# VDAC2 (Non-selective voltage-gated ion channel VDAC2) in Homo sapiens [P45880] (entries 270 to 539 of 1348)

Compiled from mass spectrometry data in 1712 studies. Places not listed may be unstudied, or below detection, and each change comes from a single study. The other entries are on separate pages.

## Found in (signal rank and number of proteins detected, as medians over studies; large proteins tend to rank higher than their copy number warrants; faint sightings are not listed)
• H441 cells  #240 of 7600 (3 studies, 160 to 240)
• thoracic aorta  #230 of 6800 (1 study)
• K029A cells  #230 of 6600 (1 study)
• HCC1937 cells  #180 of 4100 (1 study)
• enteroids  #220 of 6300 (1 study)
• DKFZ-BT40 cells  #210 of 5600 (1 study)
• HSC-6 cells  #160 of 3200 (1 study)
• MDA-MB-468 cells  #210 of 5600 (5 studies, 130 to 380)
• A549-hACE2 cells (Homo sapiens with Severe acute respiratory syndrome coronavirus 2)  #230 of 6700 (1 study)
• NCI-H1568 cells  #240 of 7200 (1 study)
• RMG-1 cells  #140 of 2500 (1 study)
• SK-MEL-239 cells  #190 of 4700 (1 study)
• macrophages  #170 of 3600 (2 studies, 140 to 200)
• PL45 cells  #140 of 2500 (1 study)
• peripheral blood leukemia cells  #210 of 5600 (3 studies, 160 to 270)
• ovarian tumor  #240 of 7300 (3 studies, 130 to 320)
• NCI-H838 cells  #160 of 3100 (1 study)
• HEK293A cells  #190 of 4400 (1 study)
• JHOC-5 cells  #240 of 6900 (2 studies, 190 to 290)
• midbrain organoids  #190 of 4400 (2 studies, 160 to 230)
• UPMM3 cells  #160 of 3200 (1 study)
• astrocytes  #180 of 4000 (3 studies, 140 to 320)
• peripheral blood leukocytes  #190 of 4100 (1 study)
• KBM-7 cells  #250 of 7500 (1 study)
• skin mast cells  #160 of 2900 (1 study)
• WI-38 cells  #150 of 2500 (1 study)
• breast cell lines  #140 of 2300 (1 study)
• leukemic stem/progenitor cells  #260 of 7800 (1 study)
• intestinal epithelial cell monolayers  #220 of 5500 (1 study)
• nasal epithelium ALI culture  #190 of 4300 (1 study)
• germinal vesicle oocytes  #230 of 6000 (1 study)
• teratoma  #170 of 3400 (1 study)
• NT2 cells  #230 of 6100 (2 studies, 160 to 300)
• THP-1 cells (Homo sapiens with Semliki Forest virus)  #210 of 4900 (1 study)
• Ewing sarcoma xenograft tumors (Homo sapiens with Mus musculus)  #230 of 5600 (1 study)
• bone marrow leukemic blasts  #140 of 2200 (1 study)
• ERα-CALUX cells  #210 of 4700 (1 study)
• decidua  #130 of 1900 (1 study)
• bone marrow  #190 of 3800 (2 studies, 160 to 220)
• air-liquid interface bronchial epithelial cultures (Homo sapiens with Rhinovirus C)  #130 of 1900 (1 study)
• SKM-1 cells  #240 of 6000 (1 study)
• SH-SY5Y cells  #260 of 7100 (15 studies, middle half 160 to 440)
• HEK293T cells  #220 of 5100 (48 studies, middle half 160 to 370)
• U-87 MG cells  #220 of 5200 (4 studies, 190 to 540)
• C3A cells  #180 of 3400 (1 study)
• pancreatic stellate cells  #200 of 4200 (1 study)
• jejunal mucosa  #250 of 6400 (1 study)
• Caco-2 cells (Homo sapiens with Severe acute respiratory syndrome coronavirus 2)  #220 of 5100 (4 studies, 180 to 300)
• KARPAS-45 cells  #180 of 3400 (1 study)
• bone marrow mesenchymal stromal cells  #220 of 4800 (2 studies, 91 to 340)
• ECRF24 cells  #180 of 3300 (1 study)
• HBEC3-KT cells  #210 of 4600 (1 study)
• cardiac endothelial cells  #290 of 8400 (1 study)
• HCT116 cells  #230 of 5100 (34 studies, middle half 160 to 300)
• ML-2 cells  #240 of 5800 (1 study)
• brain  #200 of 3800 (5 studies, 110 to 260)
• IMR-90 cells  #280 of 7500 (1 study)
• differentiated neural progenitor cells  #240 of 5900 (1 study)
• induced pluripotent stem cells  #270 of 7000 (20 studies, middle half 200 to 300)
• lung microvascular endothelial cells  #220 of 4600 (1 study)
• iPSC-derived midbrain dopaminergic neurons  #260 of 6800 (2 studies, 68 to 460)
• mobilized peripheral blood CD34+ cells  #290 of 8300 (1 study)
• colon goblet cells  #260 of 6800 (1 study)
• A549 cells  #250 of 6200 (33 studies, middle half 170 to 330)
• JeKo-1 cells  #240 of 5500 (1 study)
• CD4+ CAR-T cells  #230 of 5100 (1 study)
• OE19 cells  #180 of 3200 (1 study)
• SK-N-SH cells (Homo sapiens with Japanese encephalitis virus)  #180 of 3200 (1 study)
• GAMG cells  #270 of 7000 (2 studies, 160 to 380)
• H460 cells  #230 of 4800 (2 studies, 200 to 250)
• skeletal muscle  #150 of 2100 (17 studies, middle half 130 to 190)
• lung adenocarcinoma cells  #250 of 5600 (3 studies, 170 to 770)
• SK-N-SH cells (Homo sapiens with West Nile virus)  #190 of 3200 (1 study)
• Caco-2 cells  #220 of 4500 (7 studies, 48 to 1700)
• SK-MEL-28 cells  #280 of 7000 (2 studies, 200 to 360)
• HGEK-16 gingival keratinocytes (Homo sapiens with Aggregatibacter actinomycetemcomitans)  #190 of 3300 (1 study)
• MRC-5 cells  #200 of 3500 (3 studies, 190 to 730)
• Ishikawa cells  #240 of 5400 (2 studies, 140 to 340)
• Mast97 cells  #310 of 8700 (1 study)
• Patu-T cells  #180 of 2800 (1 study)
• C-28/I2 cells  #210 of 3800 (1 study)
• H4 cells  #240 of 5100 (1 study)
• kidney tubules  #240 of 5000 (1 study)
• MIA PaCa-2 cells  #240 of 5100 (13 studies, middle half 130 to 330)
• mesangial cells  #280 of 6800 (1 study)
• Huh-7 Lunet cells  #170 of 2700 (1 study)
• C1R cells  #160 of 2200 (1 study)
• blood outgrowth endothelial cells  #310 of 8300 (1 study)
• brown adipocytes  #190 of 3100 (1 study)
• MV4-11 cells  #280 of 6700 (5 studies, 120 to 480)
• HPAF-II cells  #180 of 2700 (3 studies, 170 to 220)
• intracellular in epithelial cells (Pseudomonas aeruginosa with Homo sapiens)  #220 of 4200 (1 study)
• colorectal tumor  #220 of 4000 (5 studies, 110 to 330)
• exocrine pancreas  #260 of 5800 (2 studies, 200 to 320)
• imBMEP-A cells  #200 of 3500 (1 study)
• LOUCY cells  #210 of 3600 (1 study)
• olfactory neuroepithelial cells  #180 of 2900 (1 study)
• WPMY-1 cells  #190 of 3100 (1 study)
• HSB-2 cells  #200 of 3300 (1 study)
• skeletal muscle fibers  #160 of 2200 (7 studies, 94 to 220)
• T47D cells  #220 of 4300 (8 studies, middle half 170 to 270)
• OKF6/TERT1 cells  #220 of 4100 (1 study)
• adrenal gland  #270 of 6300 (3 studies, 120 to 1300)
• bronchial epithelial cells (Homo sapiens with Severe acute respiratory syndrome coronavirus 2)  #250 of 5400 (1 study)
• NT2-D1 cells  #240 of 4800 (1 study)
• PEER cells  #200 of 3400 (1 study)
• A2780 cells  #270 of 6100 (4 studies, 150 to 480)
• SK-N-SH cells (Homo sapiens with Severe acute respiratory syndrome coronavirus 2)  #240 of 4600 (1 study)
• pluripotent stem cell-derived neurons  #220 of 4100 (1 study)
• HPB-ALL cells  #200 of 3200 (1 study)
• type 1 skeletal muscle fibers  #150 of 1900 (1 study)
• LUHMES cells  #240 of 4700 (2 studies, 220 to 260)
• liver endothelial cells  #330 of 8400 (1 study)
• BT-20 cells  #280 of 6000 (2 studies, 260 to 290)
• CD4+CCR6+ T cells  #250 of 5000 (1 study)
• HGEK-16 gingival keratinocytes (Homo sapiens with Aggregatibacter aphrophilus)  #200 of 3300 (1 study)
• DLD-1 cells  #220 of 3800 (9 studies, middle half 150 to 310)
• frontal cortex  #210 of 3500 (6 studies, 130 to 1000)
• left atrial appendage  #170 of 2200 (1 study)
• SK-N-BE(2)-C cells  #250 of 4700 (1 study)
• HGEK-16 gingival keratinocytes (Homo sapiens with Aggregatibacter aphrophilus with Aggregatibacter actinomycetemcomitans)  #210 of 3300 (1 study)
• bronchial epithelial cells (Homo sapiens with Severe acute respiratory syndrome-related coronavirus)  #260 of 5400 (1 study)
• SF188 cells  #190 of 2800 (1 study)
• Mono-Mac-6 cells  #280 of 6000 (1 study)
• monocyte-derived macrophages  #230 of 3900 (10 studies, middle half 180 to 400)
• Huh1 cells  #280 of 5900 (2 studies, 160 to 390)
• epidermal keratinocytes  #200 of 2900 (3 studies, 110 to 210)
• ChiPS4 cells  #230 of 3900 (1 study)
• H1299 cells  #310 of 7300 (3 studies, 240 to 430)
• colon cancer cells  #290 of 6100 (1 study)
• head and neck squamous cell carcinoma tumor  #350 of 9200 (1 study)
• Panc 10.05 cells  #270 of 5500 (1 study)
• Hs 766T cells  #180 of 2400 (2 studies, 97 to 260)
• MOLM-13 cells  #260 of 4800 (4 studies, 110 to 520)
• iPSC-derived cardiomyocyte differentiation culture  #250 of 4400 (1 study)
• DAOY cells  #290 of 5900 (2 studies, 260 to 320)
• cortical plate  #190 of 2600 (1 study)
• HL-60 cells  #250 of 4600 (6 studies, 65 to 2400)
• NB4 cells  #260 of 4900 (2 studies, 200 to 330)
• lung endothelial cells  #350 of 8500 (1 study)
• RT-112 cells  #190 of 2600 (1 study)
• 2102Ep cells  #210 of 3200 (1 study)
• KG-1a cells  #290 of 6000 (1 study)
• transplanted colon organoids  #260 of 4700 (1 study)
• ARPE-19 cells  #310 of 6600 (2 studies)
• brain microvascular endothelial cells  #270 of 4900 (5 studies, 220 to 340)
• Jurkat cells  #300 of 5900 (18 studies, middle half 230 to 390)
• HGEK-16 gingival keratinocytes  #210 of 3100 (1 study)
• OV81.2 cells  #330 of 7200 (1 study)
• SUIT-2.028 cells  #160 of 1700 (1 study)
• T cells  #240 of 3700 (7 studies, 180 to 320)
• brain endothelial cells  #360 of 8500 (1 study)
• fibroblasts (Homo sapiens with human cytomegalovirus)  #320 of 6600 (1 study)
• RS4;11 cells  #300 of 5800 (1 study)
• CFPAC-1 cells  #180 of 2200 (2 studies, 180 to 190)
• iPSC-derived skeletal muscle cells  #130 of 1200 (1 study)
• dermal fibroblasts  #290 of 5300 (10 studies, middle half 170 to 390)
• HaCaT cells (Homo sapiens with Human alphaherpesvirus 1)  #300 of 5800 (1 study)
• ACHN cells  #230 of 3400 (1 study)
• pancreatic tumor  #280 of 5100 (4 studies, 230 to 360)
• AGS cells  #290 of 5300 (3 studies, 81 to 390)
• testis  #250 of 3900 (2 studies, 230 to 260)
• kidney endothelial cells  #360 of 8500 (1 study)
• uterosacral ligament  #120 of 870 (1 study)
• ReN-derived astrocytes  #190 of 2300 (1 study)
• monocytes (Homo sapiens with Zika virus)  #210 of 2800 (1 study)
• LNCaP-abl cells  #170 of 1900 (1 study)
• ALL-SIL cells  #230 of 3300 (1 study)
• 451Lu cells  #250 of 4000 (1 study)
• cartilage chondrocytes  #220 of 3100 (1 study)
• NALM-6 cells  #360 of 8100 (1 study)
• peripheral blood AML blasts  #300 of 5500 (1 study)
• A-498 cells  #290 of 5300 (2 studies, 210 to 370)
• primary hepatocytes  #280 of 4900 (3 studies, 260 to 440)
• MM6 cells  #310 of 5900 (1 study)
• Flp-In 293 cells  #350 of 7700 (1 study)
• muscle-tendon tissue  #220 of 3000 (1 study)
• SUM159PT cells  #300 of 5600 (6 studies, 180 to 850)
• umbilical vein endothelial cells  #260 of 4100 (6 studies, 130 to 1900)
• 1321N1 cells  #420 of 11000 (1 study)
• MCF7 cells  #260 of 4100 (36 studies, middle half 170 to 470)
• NLF cells  #240 of 3600 (1 study)
• HFFF2 cells (Homo sapiens with Human betaherpesvirus 5)  #340 of 6800 (1 study)
• RPE1 cells  #220 of 3000 (6 studies, 120 to 440)
• adipose tissue mast cells  #220 of 3000 (1 study)
• kidney cortex  #230 of 3100 (3 studies, 130 to 440)
• Ramos cells  #280 of 4500 (5 studies, 130 to 460)
• HBLAK cells  #200 of 2400 (1 study)
• articular chondrocytes  #260 of 4000 (2 studies, 200 to 320)
• skeletal muscle myotubes  #240 of 3400 (2 studies, 110 to 370)
• SNU-387 cells  #330 of 6300 (2 studies, 290 to 370)
• SEM cells  #380 of 8100 (1 study)
• THP-1 cells  #280 of 4400 (20 studies, middle half 190 to 460)
• prostate tumor xenograft  #160 of 1500 (1 study)
• HFF-1 cells  #290 of 4700 (4 studies, 170 to 590)
• MOLT-16 cells  #240 of 3400 (1 study)
• brain parenchyma  #100 of 570 (1 study)
• type 2 skeletal muscle fibers  #180 of 1900 (1 study)
• HEL cells  #310 of 5500 (1 study)
• patient-derived tumoroids  #340 of 6600 (1 study)
• MDA-MB-231 cells  #270 of 4100 (40 studies, middle half 170 to 360)
• SUIT-2 cells  #200 of 2300 (2 studies, 190 to 220)
• bone marrow mesenchymal stem cells  #270 of 4000 (3 studies, 160 to 660)
• CCRF-CEM cells  #260 of 3600 (1 study)
• AC16 cells (Homo sapiens with Severe acute respiratory syndrome coronavirus 2)  #280 of 4400 (1 study)
• A549 cells (Homo sapiens with Influenza B virus)  #310 of 5300 (1 study)
• N/TERT keratinocytes  #300 of 4700 (1 study)
• HPDE cells  #220 of 2500 (1 study)
• SK-OV-3 cells  #250 of 3400 (6 studies, 130 to 560)
• Huh7 cells (Homo sapiens with Poliovirus)  #180 of 1800 (1 study)
• OE33 cells  #290 of 4600 (2 studies, 280 to 310)
• Tig120 fibroblasts  #260 of 3500 (1 study)
• triple-negative breast cancer cells  #210 of 2300 (1 study)
• cancer cell lines  #360 of 6900 (2 studies, 340 to 390)
• coronary artery smooth muscle cells  #260 of 3600 (2 studies, 200 to 330)
• maternal-fetal contact region  #150 of 1200 (1 study)
• LS174T cells  #300 of 4700 (2 studies, 200 to 400)
• HMC3 cells  #390 of 8100 (2 studies, 84 to 700)
• Purkinje cells  #260 of 3400 (1 study)
• SUP-T1 cells  #230 of 2700 (2 studies, 210 to 250)
• kidney organoids  #270 of 3800 (2 studies)
• OMM2.5 cells  #250 of 3400 (1 study)
• kidney tubulointerstitium  #360 of 6800 (1 study)
• EOL-1 cells  #340 of 5900 (1 study)
• MO3.13 cells  #190 of 1800 (4 studies, 140 to 270)
• Caki-1 cells  #210 of 2200 (3 studies, 200 to 330)
• MDA-MB-231-LM2 cells  #330 of 5600 (1 study)
• OCI-Ly1 cells  #390 of 7900 (1 study)
• BPH1 cells  #180 of 1600 (1 study)
• Ewing sarcoma cells  #380 of 7300 (1 study)
• lentoid bodies  #410 of 8700 (1 study)
• AMO-1 cells  #280 of 3900 (2 studies, 180 to 380)
• THP-1 macrophages  #280 of 4000 (10 studies, middle half 200 to 350)
• MKN cells  #210 of 2200 (1 study)
• lung tumor  #310 of 4700 (5 studies, 150 to 490)
• thyroid gland  #280 of 4000 (3 studies, 170 to 320)
• HEL92.1.7 cells  #340 of 5800 (1 study)
• vertebra  #340 of 5700 (1 study)
• H1944 cells  #230 of 2700 (1 study)
• HPNE cells  #320 of 4900 (1 study)
• breast tumor  #260 of 3200 (9 studies, middle half 200 to 350)
• esophagus  #240 of 2800 (6 studies, 140 to 430)
• UT-7 cells  #350 of 5900 (1 study)
• H1688 cells  #210 of 2200 (1 study)
• white matter  #200 of 2000 (6 studies, 57 to 310)
• synovial membrane  #380 of 7000 (1 study)
• RKO cells  #330 of 5200 (9 studies, middle half 280 to 520)
• Caki-2 cells  #210 of 2100 (2 studies, 200 to 220)
• myoblasts (Homo sapiens with Zika virus)  #260 of 3300 (1 study)
• diffuse intrinsic pontine glioma cells  #240 of 2600 (1 study)
• MDA-MB-435 cells  #210 of 2000 (1 study)
• HepAD38 cells  #310 of 4400 (1 study)
• naive pluripotent stem cells  #310 of 4300 (1 study)
• CD8+ CAR-T cells  #370 of 6400 (1 study)
• A549-ACE2 cells (Homo sapiens with Severe acute respiratory syndrome coronavirus 2)  #350 of 5700 (3 studies, 340 to 510)
• RC-K8 cells  #410 of 7800 (1 study)
• frontal lobe  #260 of 3000 (1 study)
• LM3 cells  #340 of 5300 (1 study)
• A375R cells  #350 of 5600 (1 study)
• OCI-AML2 cells  #370 of 6100 (1 study)
• appendix  #210 of 2000 (1 study)
• MD55A3 cells  #420 of 7700 (1 study)
• WM-266-4 cells  #240 of 2500 (1 study)
• A549 cells (Homo sapiens with Severe acute respiratory syndrome coronavirus 2)  #300 of 4100 (4 studies, 170 to 440)
• CD34+ bone marrow cells  #300 of 4100 (1 study)
• amnion  #220 of 2100 (1 study)
• Merkel cell carcinoma xenograft tumor (Homo sapiens with Mus musculus)  #490 of 11000 (1 study)
• Huh7 cells (Homo sapiens with Dengue virus)  #200 of 1800 (1 study)
• skin-derived mast cells  #310 of 4100 (1 study)
• adipose-derived stem cells  #270 of 3100 (1 study)